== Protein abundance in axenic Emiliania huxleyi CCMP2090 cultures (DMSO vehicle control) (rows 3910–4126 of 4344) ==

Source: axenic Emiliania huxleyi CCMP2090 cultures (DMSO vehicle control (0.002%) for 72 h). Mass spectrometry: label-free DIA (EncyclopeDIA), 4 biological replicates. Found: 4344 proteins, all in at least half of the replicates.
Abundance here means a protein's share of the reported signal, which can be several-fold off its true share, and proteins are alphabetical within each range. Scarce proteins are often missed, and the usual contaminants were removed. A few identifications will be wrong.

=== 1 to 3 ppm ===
{"gene": "EMIHUDRAFT_116051", "name": "Uncharacterized protein"}
{"gene": "EMIHUDRAFT_125586", "name": "Uncharacterized protein"}
{"gene": "EMIHUDRAFT_206967", "name": "Uncharacterized protein"}
{"gene": "EMIHUDRAFT_211274", "name": "Periplasmic copper-binding protein NosD beta helix domain-containing protein"}
{"gene": "EMIHUDRAFT_243188", "name": "peptidylprolyl isomerase"}
{"gene": "EMIHUDRAFT_245583", "name": "Uncharacterized protein"}
{"gene": "EMIHUDRAFT_360320", "name": "FAD/NAD(P)-binding domain-containing protein"}
{"gene": "EMIHUDRAFT_425024", "name": "J domain-containing protein"}
{"gene": "EMIHUDRAFT_432540", "name": "CMP/dCMP-type deaminase domain-containing protein"}
{"gene": "EMIHUDRAFT_437185", "name": "Uncharacterized protein"}
{"gene": "EMIHUDRAFT_445474", "name": "Charged multivesicular body protein 5"}
{"gene": "EMIHUDRAFT_457487", "name": "5-amino-6-(5-phosphoribosylamino)uracil reductase"}
{"gene": "EMIHUDRAFT_459406", "name": "Ubiquitin-activating enzyme E1 C-terminal domain-containing protein"}
{"gene": "EMIHUDRAFT_461719", "name": "Importin N-terminal domain-containing protein"}
{"gene": "EMIHUDRAFT_96164", "name": "CRAL-TRIO domain-containing protein"}
{"gene": "EMIHUDRAFT_97873", "name": "Fumarylacetoacetase-like C-terminal domain-containing protein"}
{"gene": "EMIHUDRAFT_98874", "name": "EF-hand domain-containing protein"}

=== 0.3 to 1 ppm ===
{"gene": "EHUX00137_LOCUS19378", "name": "FAD-binding domain-containing protein"}
{"gene": "EHUX00137_LOCUS4340", "name": "Peptidyl-prolyl cis-trans isomerase"}
{"gene": "EHUX00137_LOCUS7086", "name": "N6-adenosine-methyltransferase"}
{"gene": "EMIHUDRAFT_100640", "name": "Major facilitator superfamily (MFS) profile domain-containing protein"}
{"gene": "EMIHUDRAFT_102900", "name": "ApaG domain-containing protein"}
{"gene": "EMIHUDRAFT_103032", "name": "Xylose isomerase domain protein TIM barrel"}
{"gene": "EMIHUDRAFT_104078", "name": "Uncharacterized protein"}
{"gene": "EMIHUDRAFT_105753", "name": "Myb-like domain-containing protein"}
{"gene": "EMIHUDRAFT_106291", "name": "Uncharacterized protein"}
{"gene": "EMIHUDRAFT_106783", "name": "Lon N-terminal domain-containing protein"}
{"gene": "EMIHUDRAFT_107586", "name": "Ribosomal RNA-processing protein 43"}
{"gene": "EMIHUDRAFT_107631", "name": "protein acetyllysine N-acetyltransferase"}
{"gene": "EMIHUDRAFT_109290", "name": "Uncharacterized protein"}
{"gene": "EMIHUDRAFT_109829", "name": "AB hydrolase-1 domain-containing protein"}
{"gene": "EMIHUDRAFT_110111", "name": "J domain-containing protein"}
{"gene": "EMIHUDRAFT_111379", "name": "Aquaporin"}
{"gene": "EMIHUDRAFT_111823", "name": "Hemimethylated DNA-binding domain-containing protein"}
{"gene": "EMIHUDRAFT_112330", "name": "Uncharacterized protein"}
{"gene": "EMIHUDRAFT_113069", "name": "Uncharacterized protein"}
{"gene": "EMIHUDRAFT_114325", "name": "CCAAT-binding factor domain-containing protein"}
{"gene": "EMIHUDRAFT_115104", "name": "ShKT domain-containing protein"}
{"gene": "EMIHUDRAFT_118916", "name": "Uncharacterized protein"}
{"gene": "EMIHUDRAFT_194791", "name": "Uncharacterized protein"}
{"gene": "EMIHUDRAFT_194888", "name": "Myosin motor domain-containing protein"}
{"gene": "EMIHUDRAFT_196905", "name": "RING-type domain-containing protein"}
{"gene": "EMIHUDRAFT_197557", "name": "Thiol-disulfide oxidoreductase DCC"}
{"gene": "EMIHUDRAFT_198732", "name": "ShKT domain-containing protein"}
{"gene": "EMIHUDRAFT_198964", "name": "Uncharacterized protein"}
{"gene": "EMIHUDRAFT_199323", "name": "Calponin-homology (CH) domain-containing protein"}
{"gene": "EMIHUDRAFT_199787", "name": "TRAF-type domain-containing protein"}
{"gene": "EMIHUDRAFT_200815", "name": "Uncharacterized protein"}
{"gene": "EMIHUDRAFT_205063", "name": "Uncharacterized protein"}
{"gene": "EMIHUDRAFT_205219", "name": "Dipeptidase"}
{"gene": "EMIHUDRAFT_206363", "name": "Uncharacterized protein"}
{"gene": "EMIHUDRAFT_207478", "name": "Uncharacterized protein"}
{"gene": "EMIHUDRAFT_209443", "name": "UDP-N-acetylglucosamine diphosphorylase"}
{"gene": "EMIHUDRAFT_210898", "name": "Uncharacterized protein"}
{"gene": "EMIHUDRAFT_211053", "name": "U1-type domain-containing protein"}
{"gene": "EMIHUDRAFT_212309", "name": "Cation/H+ exchanger domain-containing protein"}
{"gene": "EMIHUDRAFT_212369", "name": "Uncharacterized protein"}
{"gene": "EMIHUDRAFT_213130", "name": "Right handed beta helix domain-containing protein"}
{"gene": "EMIHUDRAFT_213159", "name": "Prolyl 4-hydroxylase alpha subunit domain-containing protein"}
{"gene": "EMIHUDRAFT_213817", "name": "Phosphorylated adapter RNA export protein"}
{"gene": "EMIHUDRAFT_214414", "name": "Uncharacterized protein"}
{"gene": "EMIHUDRAFT_214831", "name": "Nucleotide-diphospho-sugar transferase domain-containing protein"}
{"gene": "EMIHUDRAFT_217347", "name": "Nudix hydrolase domain-containing protein"}
{"gene": "EMIHUDRAFT_219747", "name": "Uncharacterized protein"}
{"gene": "EMIHUDRAFT_221753", "name": "Ketoreductase (KR) domain-containing protein"}
{"gene": "EMIHUDRAFT_223001", "name": "Uncharacterized protein"}
{"gene": "EMIHUDRAFT_223642", "name": "Dipeptidase"}
{"gene": "EMIHUDRAFT_228381", "name": "Uncharacterized protein"}
{"gene": "EMIHUDRAFT_233898", "name": "Protein kinase domain-containing protein"}
{"gene": "EMIHUDRAFT_233942", "name": "Uncharacterized protein"}
{"gene": "EMIHUDRAFT_234946", "name": "Uncharacterized protein"}
{"gene": "EMIHUDRAFT_241934", "name": "EF-hand domain-containing protein"}
{"gene": "EMIHUDRAFT_242624", "name": "Ca3427-like PBP 2 domain-containing protein"}
{"gene": "EMIHUDRAFT_243622", "name": "Uncharacterized protein"}
{"gene": "EMIHUDRAFT_243837", "name": "TRUD domain-containing protein"}
{"gene": "EMIHUDRAFT_247380", "name": "ABC transporter domain-containing protein"}
{"gene": "EMIHUDRAFT_251357", "name": "Uncharacterized protein"}
{"gene": "EMIHUDRAFT_254582", "name": "Secreted protein"}
{"gene": "EMIHUDRAFT_260254", "name": "Uncharacterized protein"}
{"gene": "EMIHUDRAFT_309931", "name": "Guanylate kinase-like domain-containing protein"}
{"gene": "EMIHUDRAFT_315150", "name": "deoxyhypusine synthase"}
{"gene": "EMIHUDRAFT_352448", "name": "non-specific serine/threonine protein kinase"}
{"gene": "EMIHUDRAFT_358387", "name": "Ankyrin repeat protein"}
{"gene": "EMIHUDRAFT_358761", "name": "Heme oxygenase"}
{"gene": "EMIHUDRAFT_359542", "name": "Predicted dinucleotide-binding enzyme"}
{"gene": "EMIHUDRAFT_364047", "name": "Uncharacterized protein"}
{"gene": "EMIHUDRAFT_369160", "name": "GST C-terminal domain-containing protein"}
{"gene": "EMIHUDRAFT_416083", "name": "RRM domain-containing protein"}
{"gene": "EMIHUDRAFT_416568", "name": "Putative alanine-glyoxylate transaminase"}
{"gene": "EMIHUDRAFT_417423", "name": "Thioredoxin domain-containing protein"}
{"gene": "EMIHUDRAFT_418537", "name": "Long-chain-fatty-acid-CoA ligase"}
{"gene": "EMIHUDRAFT_419199", "name": "ATP-dependent metalloprotease FtsH"}
{"gene": "EMIHUDRAFT_420229", "name": "SAM-dependent methyltransferase"}
{"gene": "EMIHUDRAFT_426843", "name": "non-specific serine/threonine protein kinase"}
{"gene": "EMIHUDRAFT_427427", "name": "NLE domain-containing protein"}
{"gene": "EMIHUDRAFT_428627", "name": "MgtC/SapB/SrpB/YhiD N-terminal domain-containing protein"}
{"gene": "EMIHUDRAFT_429869", "name": "Thioredoxin domain-containing protein"}
{"gene": "EMIHUDRAFT_431153", "name": "Oxidoreductase"}
{"gene": "EMIHUDRAFT_432479", "name": "Anaphase-promoting complex subunit 2"}
{"gene": "EMIHUDRAFT_432887", "name": "UBA domain-containing protein"}
{"gene": "EMIHUDRAFT_432907", "name": "Glutathione S-transferase"}
{"gene": "EMIHUDRAFT_433471", "name": "TRASH domain-containing protein"}
{"gene": "EMIHUDRAFT_433624", "name": "Uncharacterized protein"}
{"gene": "EMIHUDRAFT_433801", "name": "Family 3 O-methyltransferase"}
{"gene": "EMIHUDRAFT_434209", "name": "Uncharacterized protein"}
{"gene": "EMIHUDRAFT_434798", "name": "Uncharacterized protein"}
{"gene": "EMIHUDRAFT_435269", "name": "Glycosyltransferase family 92 protein"}
{"gene": "EMIHUDRAFT_436687", "name": "Uncharacterized protein"}
{"gene": "EMIHUDRAFT_436762", "name": "Uncharacterized protein"}
{"gene": "EMIHUDRAFT_437398", "name": "MINDY deubiquitinase domain-containing protein"}
{"gene": "EMIHUDRAFT_437597", "name": "Uncharacterized protein"}
{"gene": "EMIHUDRAFT_438710", "name": "PUB domain-containing protein"}
{"gene": "EMIHUDRAFT_439439", "name": "Uncharacterized protein"}
{"gene": "EMIHUDRAFT_439480", "name": "Uncharacterized protein"}
{"gene": "EMIHUDRAFT_439657", "name": "Gamma-soluble NSF attachment protein"}
{"gene": "EMIHUDRAFT_440322", "name": "ABC transporter domain-containing protein"}
{"gene": "EMIHUDRAFT_440947", "name": "6-phosphogluconolactonase"}
{"gene": "EMIHUDRAFT_442238", "name": "Uncharacterized protein"}
{"gene": "EMIHUDRAFT_442741", "name": "Plastid lipid-associated protein/fibrillin conserved domain-containing protein"}
{"gene": "EMIHUDRAFT_442760", "name": "ShKT domain-containing protein"}
{"gene": "EMIHUDRAFT_442850", "name": "BRO1 domain-containing protein"}
{"gene": "EMIHUDRAFT_444502", "name": "Uncharacterized protein"}
{"gene": "EMIHUDRAFT_445796", "name": "NmrA-like domain-containing protein"}
{"gene": "EMIHUDRAFT_446027", "name": "Protein phosphatase"}
{"gene": "EMIHUDRAFT_446462", "name": "PDZ domain-containing protein"}
{"gene": "EMIHUDRAFT_447539", "name": "Myosin motor domain-containing protein"}
{"gene": "EMIHUDRAFT_447941", "name": "CBM1 domain-containing protein"}
{"gene": "EMIHUDRAFT_448066", "name": "VWFD domain-containing protein"}
{"gene": "EMIHUDRAFT_448093", "name": "Uncharacterized protein"}
{"gene": "EMIHUDRAFT_448381", "name": "Membrane transport protein MMPL domain-containing protein"}
{"gene": "EMIHUDRAFT_448627", "name": "ELM2 domain-containing protein"}
{"gene": "EMIHUDRAFT_448681", "name": "Protein kinase domain-containing protein"}
{"gene": "EMIHUDRAFT_448764", "name": "Acyl-CoA thioesterase II"}
{"gene": "EMIHUDRAFT_449169", "name": "GB1/RHD3-type G domain-containing protein"}
{"gene": "EMIHUDRAFT_449185", "name": "Actin"}
{"gene": "EMIHUDRAFT_449439", "name": "Peptidase C14 caspase domain-containing protein"}
{"gene": "EMIHUDRAFT_451195", "name": "PX domain-containing protein"}
{"gene": "EMIHUDRAFT_452103", "name": "peptidylprolyl isomerase"}
{"gene": "EMIHUDRAFT_452140", "name": "HMA domain-containing protein"}
{"gene": "EMIHUDRAFT_453064", "name": "Uncharacterized protein"}
{"gene": "EMIHUDRAFT_453084", "name": "C-type lectin domain-containing protein"}
{"gene": "EMIHUDRAFT_453168", "name": "NADP-dependent oxidoreductase domain-containing protein"}
{"gene": "EMIHUDRAFT_453200", "name": "ABC transporter domain-containing protein"}
{"gene": "EMIHUDRAFT_453623", "name": "Serine protease"}
{"gene": "EMIHUDRAFT_453845", "name": "Uncharacterized protein"}
{"gene": "EMIHUDRAFT_454430", "name": "Uncharacterized protein"}
{"gene": "EMIHUDRAFT_455251", "name": "RRM domain-containing protein"}
{"gene": "EMIHUDRAFT_455291", "name": "Uncharacterized protein"}
{"gene": "EMIHUDRAFT_455813", "name": "BSD domain-containing protein"}
{"gene": "EMIHUDRAFT_457481", "name": "RRM domain-containing protein"}
{"gene": "EMIHUDRAFT_457660", "name": "Uncharacterized protein"}
{"gene": "EMIHUDRAFT_457741", "name": "DUF3422 domain-containing protein"}
{"gene": "EMIHUDRAFT_457779", "name": "Uncharacterized protein"}
{"gene": "EMIHUDRAFT_458141", "name": "MalT-like TPR region domain-containing protein"}
{"gene": "EMIHUDRAFT_458873", "name": "Uncharacterized protein"}
{"gene": "EMIHUDRAFT_458954", "name": "Uncharacterized protein"}
{"gene": "EMIHUDRAFT_459231", "name": "Leucine-rich repeat-containing N-terminal plant-type domain-containing protein"}
{"gene": "EMIHUDRAFT_459516", "name": "PPM-type phosphatase domain-containing protein"}
{"gene": "EMIHUDRAFT_461339", "name": "CNNM transmembrane domain-containing protein"}
{"gene": "EMIHUDRAFT_461601", "name": "CNNM transmembrane domain-containing protein"}
{"gene": "EMIHUDRAFT_461741", "name": "RAVE complex protein Rav1 C-terminal domain-containing protein"}
{"gene": "EMIHUDRAFT_461785", "name": "Origin recognition complex subunit 2"}
{"gene": "EMIHUDRAFT_462010", "name": "Uncharacterized protein"}
{"gene": "EMIHUDRAFT_462026", "name": "Strawberry notch AAA domain-containing protein"}
{"gene": "EMIHUDRAFT_462160", "name": "Ion transport domain-containing protein"}
{"gene": "EMIHUDRAFT_462187", "name": "Myosin"}
{"gene": "EMIHUDRAFT_462290", "name": "DNA-directed RNA polymerase III subunit RPC4"}
{"gene": "EMIHUDRAFT_462305", "name": "Glycosyltransferase 61 catalytic domain-containing protein"}
{"gene": "EMIHUDRAFT_462402", "name": "AP2/ERF domain-containing protein"}
{"gene": "EMIHUDRAFT_462683", "name": "Methyltransferase type 11 domain-containing protein"}
{"gene": "EMIHUDRAFT_462873", "name": "CID domain-containing protein"}
{"gene": "EMIHUDRAFT_463218", "name": "RNA helicase"}
{"gene": "EMIHUDRAFT_463559", "name": "Exoribonuclease phosphorolytic domain-containing protein"}
{"gene": "EMIHUDRAFT_463730", "name": "L-Rhamnonate dehydratase"}
{"gene": "EMIHUDRAFT_464146", "name": "C2 domain-containing protein"}
{"gene": "EMIHUDRAFT_464470", "name": "AP2/ERF domain-containing protein"}
{"gene": "EMIHUDRAFT_464491", "name": "Uncharacterized protein"}
{"gene": "EMIHUDRAFT_464790", "name": "Impact N-terminal domain-containing protein"}
{"gene": "EMIHUDRAFT_464870", "name": "Spindle pole body component"}
{"gene": "EMIHUDRAFT_465008", "name": "Probable cytosolic iron-sulfur protein assembly protein CIAO1 homolog"}
{"gene": "EMIHUDRAFT_465365", "name": "PH domain-containing protein"}
{"gene": "EMIHUDRAFT_465531", "name": "Uncharacterized protein"}
{"gene": "EMIHUDRAFT_466198", "name": "protein-tyrosine-phosphatase"}
{"gene": "EMIHUDRAFT_466567", "name": "Cation-transporting P-type ATPase N-terminal domain-containing protein"}
{"gene": "EMIHUDRAFT_46715", "name": "Peptide deformylase"}
{"gene": "EMIHUDRAFT_468050", "name": "WHIM2 domain-containing protein"}
{"gene": "EMIHUDRAFT_468259", "name": "Fe2OG dioxygenase domain-containing protein"}
{"gene": "EMIHUDRAFT_468436", "name": "Uncharacterized protein"}
{"gene": "EMIHUDRAFT_469573", "name": "peptidylprolyl isomerase"}
{"gene": "EMIHUDRAFT_470080", "name": "Peroxiredoxin"}
{"gene": "EMIHUDRAFT_470141", "name": "ShKT domain-containing protein"}
{"gene": "EMIHUDRAFT_470803", "name": "Uncharacterized protein"}
{"gene": "EMIHUDRAFT_471253", "name": "Replication protein A subunit"}
{"gene": "EMIHUDRAFT_48875", "name": "DUF2237 domain-containing protein"}
{"gene": "EMIHUDRAFT_51150", "name": "Acyl-CoA dehydrogenase family member 11"}
{"gene": "EMIHUDRAFT_55391", "name": "16S rRNA (Cytosine(1402)-N(4))-methyltransferase RsmH"}
{"gene": "EMIHUDRAFT_55659", "name": "Pyridoxamine kinase/Phosphomethylpyrimidine kinase domain-containing protein"}
{"gene": "EMIHUDRAFT_57456", "name": "VOC domain-containing protein"}
{"gene": "EMIHUDRAFT_58907", "name": "Putative glutaredoxin"}
{"gene": "EMIHUDRAFT_61763", "name": "SET domain-containing protein"}
{"gene": "EMIHUDRAFT_62247", "name": "Geranylgeranyl transferase type-2 subunit beta"}
{"gene": "EMIHUDRAFT_67124", "name": "NADP-dependent oxidoreductase domain-containing protein"}
{"gene": "EMIHUDRAFT_68148", "name": "Phosphatase PP2A regulatory subunit A/Splicing factor 3B subunit 1-like HEAT repeat domain-containing protein"}
{"gene": "EMIHUDRAFT_69646", "name": "Cyanate hydratase"}
{"gene": "EMIHUDRAFT_74273", "name": "DJ-1/PfpI domain-containing protein"}
{"gene": "EMIHUDRAFT_95614", "name": "GRIP domain-containing protein"}
{"gene": "EMIHUDRAFT_97958", "name": "APOBEC-like N-terminal domain-containing protein"}
{"gene": "EMIHUDRAFT_98406", "name": "Sugar phosphate transporter domain-containing protein"}
{"gene": "EMIHUDRAFT_98554", "name": "Uncharacterized protein"}
{"gene": "EMIHUDRAFT_99196", "name": "Enoyl-CoA hydratase"}
{"gene": "PDK2", "name": "Protein-serine/threonine kinase"}
{"gene": "POLA1", "name": "DNA polymerase"}
{"gene": "POLD1-1", "name": "DNA polymerase"}
{"gene": "Rab20", "name": "Rab20, rab family GTPase"}
{"gene": "RFC1", "name": "Putative clamp loader replication factor C subunit 1"}
{"gene": "TOP", "name": "DNA topoisomerase (ATP-hydrolyzing)"}
{"gene": "TRS85", "name": "Trafficking protein particle complex 8"}